== Bifunctional autolysin (atl) in Staphylococcus aureus ==

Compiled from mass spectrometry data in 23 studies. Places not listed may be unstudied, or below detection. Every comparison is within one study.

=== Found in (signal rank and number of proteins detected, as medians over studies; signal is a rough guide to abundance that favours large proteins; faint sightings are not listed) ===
* cultured cells | no. 130 of 1400 (19 studies, middle half 92 to 350)

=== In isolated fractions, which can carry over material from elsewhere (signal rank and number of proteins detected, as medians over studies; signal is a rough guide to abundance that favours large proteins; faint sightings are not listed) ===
* cultured cells, cell surface | no. 2 of 660 (2 studies, 2 to 3)
* cultured cells, culture medium | no. 6 of 590 (3 studies, 2 to 8)

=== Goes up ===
* Staphylococcus aureus NCTC8325 cultures in Mueller-Hinton broth; stationary phase vs exponential phase: 4.1× (n=4)
* Staphylococcus aureus cultures exposed to acidic DMEM; stp deletion vs wild type: 1.5× (n=4)
* S. aureus Newman cultured in TSB; crizotinib (0.5x MIC, 1 h) vs untreated: 1.8× (n=3)
* S. aureus Newman cultured in TSB; crizotinib (0.5x MIC, 2 h) vs untreated: 2.2× (n=3)
* cells of Staphylococcus aureus USA300 LAC grown in TSB; 16 h vs 3 h of growth: 2.4× (n=4)
* secreted proteins from Staphylococcus aureus USA300 LAC cultures grown in TSB; 6 h vs 3 h of growth: 2× (n=4)
* Staphylococcus aureus USA300 JE2 cultures in BHI broth; cefazolin (16 µg/mL) vs untreated: 1.6× (n=3)
* Staphylococcus aureus JE2 (MRSA) cultures grown on agar; growth in milk vs growth on bovine serum: 2.6× (n=5)

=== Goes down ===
* ciprofloxacin-resistant Staphylococcus aureus (strain NCTC 8325 background) vs ciprofloxacin-sensitive Staphylococcus aureus (strain NCTC 8325 background); ciprofloxacin-resistant vs ciprofloxacin-sensitive strain, both in TSB medium: 1.8× (n=3)
* Staphylococcus aureus USA300 JE2 strains grown in Mueller-Hinton broth; monensin-resistant mutant 1 vs susceptible parent strain: 1.9× (n=2)
* Staphylococcus aureus USA300 JE2 strains grown in Mueller-Hinton broth; monensin-resistant mutant 2 vs susceptible parent strain: 2.7× (n=2)
* Staphylococcus aureus USA300 JE2 strains grown in Mueller-Hinton broth; monensin-resistant mutant 3 vs susceptible parent strain: 1.7× (n=2)
* Staphylococcus aureus USA300 JE2 strains grown in Mueller-Hinton broth; monensin-resistant mutant 4 vs susceptible parent strain: 2.4× (n=2)
* Staphylococcus aureus NCTC 8325 cultures in exponential growth phase; 3.13 µM I16 vs DMSO, exponential phase: 2.5× (n=3)
* Staphylococcus aureus USA300 Lac (JE2) cells; 6 µM L15 (5 h) vs DMSO: 3.9× (n=4)
* Staphylococcus aureus JE2 (MRSA) cultures grown on agar; growth on bovine serum vs growth on BHI: 1.6× (n=5)